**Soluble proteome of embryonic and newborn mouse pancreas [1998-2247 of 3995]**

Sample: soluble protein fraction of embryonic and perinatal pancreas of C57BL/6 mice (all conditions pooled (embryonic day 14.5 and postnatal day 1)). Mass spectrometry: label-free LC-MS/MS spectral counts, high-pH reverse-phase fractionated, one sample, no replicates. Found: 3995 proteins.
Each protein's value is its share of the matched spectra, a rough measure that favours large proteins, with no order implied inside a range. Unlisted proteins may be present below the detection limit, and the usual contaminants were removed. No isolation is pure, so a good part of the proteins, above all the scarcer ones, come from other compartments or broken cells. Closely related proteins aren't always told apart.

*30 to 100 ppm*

| gene | protein id | annotated in |
| --- | --- | --- |
| A2m | Q6GQT1 | secreted |
| Aars2 | Q14CH7 | mitochondrion |
| Abat | P61922 | mitochondrion |
| Acp1 | Q9D358 | cytoplasm |
| Adprh | P54923 |  |
| Agk | Q9ESW4 | mitochondrion |
| Akap13 | E9Q474 |  |
| Akap8 | Q9DBR0 | nucleus and nucleolus |
| Akt1 | P31750 | cytoplasm and nucleus |
| Alad | P10518 | cytoplasm and cytosol |
| Aldh1a7 | O35945 | cytoplasm |
| Aldoc | P05063 |  |
| Ap1m2 | Q9WVP1 | Golgi and cytoplasmic vesicle |
| Appl2 | Q8K3G9 | early endosome membrane and nucleus |
| Arf6 | P62331 | cytoplasm and cytosol |
| Arhgef7 | Q9ES28 | cell junction and focal adhesion |
| Armcx2 | Q6A058 | mitochondrion |
| Arpc1a | Q9R0Q6 | cytoplasm and cytoskeleton |
| Arpc1b | Q9WV32 | cytoplasm and cytoskeleton |
| Atad2 | G3X963 |  |
| Atf7ip | Q7TT18 | nucleus |
| Atp1b3 | P97370 | apical cell membrane and basolateral cell membrane |
| Atp5j2 | F8WHP8 |  |
| Atp6v1c1 | Q9Z1G3 | cytoplasmic vesicle and secretory vesicle |
| Atp6v1d | P57746 | membrane and cytoplasmic vesicle |
| Atp6v1h | Q8BVE3 | cytoplasmic vesicle and clathrin-coated vesicle membrane |
| Bag2 | Q91YN9 |  |
| Bms1 | Q6PGF5 |  |
| Capn1 | O35350 | cytoplasm and cell membrane |
| Carm1 | Q9WVG6 | nucleus and cytoplasm |
| Ccdc102a | Q3TMW1 |  |
| Cdc73 | Q8JZM7 | nucleus |
| Cep131 | Q62036 | cytoplasm and cytoskeleton |
| Cep43 | Q66JX5 | cytoplasm and cytoskeleton |
| Cetn2 | Q9R1K9 | cytoplasm and cytoskeleton |
| Chd3 | B1AR17 |  |
| Ciao2b | Q9D187 | nucleus and cytoplasm |
| Cisd1 | Q91WS0 | mitochondrion |
| Clasp2 | E9Q8N5 |  |
| Clta | Q6PFA2 |  |
| Cntfr | O88507 | cell membrane |
| Cog1 | Q9Z160 | Golgi |
| Col3a1 | P08121 | secreted and extracellular space |
| Cops8 | Q8VBV7 | cytoplasm and nucleus |
| Coro1c | Q9WUM4 | cell membrane and cell projection |
| Cpt1a | P97742 | mitochondrion |
| Csrp2 | P97314 | nucleus |
| Cth | Q8VCN5 | cytoplasm |
| Cul2 | Q9D4H8 | nucleus |
| Cux1 | E9QKE9 |  |
| Cxadr | P97792 | cell membrane and basolateral cell membrane |
| Cyp51a1 | Q8K0C4 | endoplasmic reticulum and microsome membrane |
| Dctn4 | Q8CBY8 | cytoplasm and cytoskeleton |
| Ddi2 | A2ADY9 | cytoplasm and cytosol |
| Ddx24 | F8WJA0 |  |
| Ddx51 | Q6P9R1 | nucleus and nucleolus |
| Dera | Q91YP3 | cytoplasm and cytoplasmic granule |
| Dhx29 | Q6PGC1 | cytoplasm |
| Diap1 | E9PV41 |  |
| Dnajc2 | E9Q9H3 |  |
| Dpp9 | Q8BVG4 | cytoplasm and cytosol |
| Dtnb | O70585 | cytoplasm and postsynaptic density |
| Dysf | E9Q423 |  |
| Eci2 | E9PUY9 |  |
| Eif2b4 | Q61749 | cytoplasm and cytosol |
| Eif3k | Q9DBZ5 | nucleus and cytoplasm |
| Elmo2 | Q8BHL5 | cytoplasm and cytosol |
| Emc8 | O70378 | endoplasmic reticulum |
| Ep400 | Q8CHI8 | nucleus |
| Erbb2ip | B7ZNX6 |  |
| Exog | Q8C163 | mitochondrion |
| Exosc4 | Q921I9 | cytoplasm and nucleus |
| Fam114a1 | Q9D281 | cytoplasm |
| Fdxr | Q61578 | mitochondrion |
| Fech | P22315 | mitochondrion |
| Fermt2 | Q8CIB5 | cytoplasm and cell cortex |
| Fkbp15 | Q6P9Q6 | cytoplasm and cell projection |
| Flii | Q9JJ28 | nucleus and cytoplasm |
| Flot1 | O08917 | cell membrane and endosome |
| Fnbp1l | E9PUK3 |  |
| Fto | Q8BGW1 | nucleus and cytoplasm |
| Gigyf2 | G3UYG6 |  |
| Gmppb | Q8BTZ7 | cytoplasm |
| Gnpat | Q05DV2 |  |
| Gpt2 | Q8BGT5 |  |
| Grb2 | Q60631 | nucleus and cytoplasm |
| Gtf3c2 | Q8BL74 | nucleus |
| Gyg1 | Q9R062 | cytoplasm and nucleus |
| Hacd3 | Q8K2C9 | endoplasmic reticulum |
| Hbs1l | Q69ZS7 | cytoplasm |
| Hk1 | G3UVV4 |  |
| Hook3 | Q8BUK6 | cytoplasm and cytoskeleton |
| Hsd17b12 | O70503 | endoplasmic reticulum |
| Hsdl2 | Q2TPA8 | peroxisome and mitochondrion |
| Hspa12b | Q9CZJ2 |  |
| Hspa1a | Q61696 | cytoplasm and nucleus |
| Hspa4l | P48722 | cytoplasm and nucleus |
| Htt | G3X9H5 |  |
| Igbp1 | Q61249 | cytoplasm |
| Ilkap | Q8R0F6 | cytoplasm |
| Irf2bp2 | E9Q1P8 | cytoplasm and nucleus |
| Itga1 | Q3V3R4 | membrane |
| Itga3 | Q62470 | cell membrane and cell projection |
| Kdm3b | Q6ZPY7 | nucleus |
| Klc4 | Q9DBS5 | cytoplasm and cytoskeleton |
| L2hgdh | Q91YP0 | mitochondrion |
| Lamtor5 | Q9D1L9 | lysosome and cytoplasm |
| Lasp1 | A2A6H0 |  |
| Lemd3 | E9QP59 |  |
| Llgl1 | Q80Y17 | early endosome membrane and Golgi |
| Lnpk | Q7TQ95 | endoplasmic reticulum |
| Lsm4 | Q9QXA5 | nucleus |
| Lzic | Q8K3C3 |  |
| Mad1l1 | Q9WTX8 | nucleus and chromosome |
| Mcts1 | Q9DB27 | cytoplasm |
| Mesdc2 | D3YVR4 |  |
| Mettl16 | Q5SW15 |  |
| Mob1b | Q8BPB0 | cytoplasm and nucleus |
| Mrpl12 | Q9DB15 | mitochondrion |
| Mrpl22 | Q8BU88 | mitochondrion |
| Mrpl28 | Q9D1B9 | mitochondrion |
| Mrpl40 | Q9Z2Q5 | mitochondrion |
| mt-Atp8 | Q7JCZ0 |  |
| Mtif2 | Q91YJ5 | mitochondrion |
| Mtor | Q9JLN9 | lysosome and endoplasmic reticulum |
| Mxra7 | Q9CZH7 | membrane |
| Myo5b | G5E8G6 |  |
| Myo9b | E9QKV6 |  |
| N4bp2 | F8VQG7 |  |
| Naga | Q9QWR8 | lysosome |
| Ndufb8 | Q9D6J5 | mitochondrion |
| Ndufs4 | Q9CXZ1 | mitochondrion |
| Ndufs7 | Q9DC70 | mitochondrion |
| Nedd4l | E9PXB7 |  |
| Nfib | I7HIP8 |  |
| Nme1 | P15532 | cytoplasm and nucleus |
| Nmral1 | D3YU12 |  |
| Nop9 | Q8BMC4 |  |
| Nr2f2 | P43135 | nucleus |
| Nsd1 | O88491 | nucleus and chromosome |
| Nudt19 | P11930 | peroxisome |
| Nup188 | Q6ZQH8 | nucleus and nuclear pore complex |
| Pacsin2 | Q9WVE8 | cytoplasm and cytoskeleton |
| Pals2 | Q9JLB0 | membrane |
| Papola | Q61183 | nucleus |
| Papss1 | Q60967 |  |
| Pbdc1 | Q9D0B6 |  |
| Pcid2 | Q8BFV2 | cytoplasm and nucleus |
| Pcnt | F8VPV0 |  |
| Pdcd6 | P12815 | endoplasmic reticulum and cytoplasmic vesicle |
| Pecam1 | B1ARB3 |  |
| Pes1 | Q9EQ61 | nucleus and nucleolus |
| Pgam5 | Q8BX10 | mitochondrion |
| Pgap1 | Q3UUQ7 | endoplasmic reticulum |
| Phip | Q8VDD9 | nucleus |
| Pi4ka | E9Q3L2 | cytoplasm and cell membrane |
| Pigt | Q8BXQ2 | endoplasmic reticulum |
| Pik3r4 | Q8VD65 | late endosome and cytoplasmic vesicle |
| Pitpnb | P53811 | Golgi and endoplasmic reticulum |
| Plg | P20918 | secreted |
| Pnpt1 | Q8K1R3 | cytoplasm and mitochondrion |
| Ppat | Q8CIH9 |  |
| Ppil2 | Q9D787 | nucleus |
| Ppm1b | Q99NF7 |  |
| Ppp4r1 | E9PX53 |  |
| Ppp4r3b | Q922R5 | cytoplasm and cytoskeleton |
| Ppp6c | Q9CQR6 | mitochondrion and cytoplasm |
| Prdx3 | P20108 | mitochondrion and cytoplasm |
| Preb | Q9WUQ2 | endoplasmic reticulum and nucleus |
| Prodh | Q9WU79 | mitochondrion |
| Prpf3 | Q922U1 | nucleus |
| Prph | P15331 | cytoplasm and cytoskeleton |
| Prps1l3 | G3UXL2 |  |
| Prrc1 | Q3UPH1 | Golgi and cytoplasm |
| Ptbp2 | Q91Z31 | nucleus |
| Ptgis | O35074 | endoplasmic reticulum |
| Ptpa | P58389 | cytoplasm and nucleus |
| Ptpn11 | P35235 | cytoplasm |
| Pygl | Q9ET01 | cytoplasm and cytosol |
| QNG1 | G3X8U3 |  |
| Qtrt2 | B8ZXI1 | cytoplasm and mitochondrion |
| Rabgap1 | A2AWA9 | cytoplasm and cytosol |
| Rasa1 | E9PYG6 |  |
| Rbm19 | Q8R3C6 | nucleus and nucleolus |
| Rbm4 | F7BGR7 |  |
| Rhog | P84096 | cell membrane |
| Riox1 | Q9JJF3 | nucleus and nucleolus |
| Rnaseh2a | Q9CWY8 | nucleus |
| Rnmt | Q9D0L8 | nucleus |
| Rpap3 | Q9D706 |  |
| Rplp1 | P47955 |  |
| Rprd2 | Q6NXI6 |  |
| Sec13 | Q9D1M0 | cytoplasmic vesicle and copii-coated vesicle membrane |
| Sec61b | Q9CQS8 | endoplasmic reticulum |
| Seh1l | Q8R2U0 | chromosome and centromere |
| Sfn | O70456 | cytoplasm and nucleus |
| Sfr1 | Q8BP27 | nucleus |
| Sfxn2 | Q925N2 | mitochondrion |
| Sfxn3 | Q3U4F0 |  |
| Sh3pxd2b | A2AAY5 | cytoplasm and cell projection |
| Sil1 | Q9EPK6 | endoplasmic reticulum |
| Slc12a7 | Q9WVL3 | cell membrane |
| Slc7a5 | Q9Z127 | apical cell membrane and cell membrane |
| Smarca2 | Q6DIC0 | nucleus |
| Smarcd3 | Q6P9Z1 | nucleus |
| Smtnl2 | Q8CI12 |  |
| Spta1 | P08032 | cytoplasm and cytoskeleton |
| Sptb | P15508 | cytoplasm and cytoskeleton |
| Sptlc2 | P97363 | endoplasmic reticulum |
| Srsf11 | E9Q6E5 |  |
| Stat1 | Q8C3V4 |  |
| Stn1 | Q8K2X3 | nucleus and chromosome |
| Stx18 | D3YY98 |  |
| Tgfbi | P82198 | secreted and extracellular space |
| Thoc5 | Q5SVF9 |  |
| Thoc7 | Q7TMY4 | cytoplasm and nucleus |
| Thy1 | P01831 | cell membrane |
| Timeless | Q9R1X4 | nucleus and chromosome |
| Tmem33 | Q9CR67 | endoplasmic reticulum and melanosome |
| Tmx1 | Q8VBT0 | endoplasmic reticulum and mitochondrion |
| Tnks1bp1 | P58871 | nucleus and cytoplasm |
| Tnpo2 | Q99LG2 | cytoplasm and nucleus |
| Tns1 | E9Q0S6 | cell surface and cell junction |
| Tom1l2 | Q5SRX1 |  |
| Tomm34 | Q9CYG7 | cytoplasm and mitochondrion |
| Trmt1l | A2RSY6 | nucleus and nucleolus |
| Trmt2a | Q8BNV1 | cytoplasm and cytosol |
| Tsfm | Q9CZR8 | mitochondrion |
| Tubgcp3 | P58854 | cytoplasm and cytoskeleton |
| Tut4 | B2RX14 | nucleus and cytoplasm |
| Ubl7 | Q91W67 |  |
| Unc45a | Q99KD5 | cytoplasm and perinuclear region |
| Urb1 | E9PU96 |  |
| Usp39 | Q3TIX9 | nucleus |
| Utp4 | Q8R2N2 | nucleus and nucleolus |
| Vamp2 | B0QZN5 |  |
| Vcpip1 | Q8CDG3 | nucleus and cytoplasm |
| Vps26a | P40336 | cytoplasm and endosome membrane |
| Vps29 | Q9QZ88 | cytoplasm and membrane |
| Vti1b | Q91XH6 |  |
| Washc2 | Q6PGL7 | early endosome membrane and cell membrane |
| Wdhd1 | E9QPB3 |  |
| Wdr11 | G5E8J3 |  |
| Wdr3 | Q8BHB4 | nucleus and nucleolus |
| Wdr82 | Q8BFQ4 | nucleus and chromosome |
| Xpot | Q9CRT8 | nucleus and cytoplasm |
| Zc3h11a | Q6NZF1 | nucleus |
| Zc3h4 | E9Q8K8 |  |
| Zmym4 | A2A791 |  |
| Zmynd8 | A2A483 |  |